**Paracoccidioides brasiliensis Eukaryotic translation initiation factor 3 subunit C (NIP1)**

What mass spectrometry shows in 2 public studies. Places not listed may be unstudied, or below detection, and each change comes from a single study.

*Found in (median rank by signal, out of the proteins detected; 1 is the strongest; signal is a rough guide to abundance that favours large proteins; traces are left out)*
• yeast cells — #290 of 1200 (1 study)
• cultured cells — #560 of 1800 (1 study)

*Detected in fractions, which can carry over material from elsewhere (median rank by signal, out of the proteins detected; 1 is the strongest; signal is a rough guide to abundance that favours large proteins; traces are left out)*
• cultured cells, extracellular vesicles — #150 of 660 (1 study)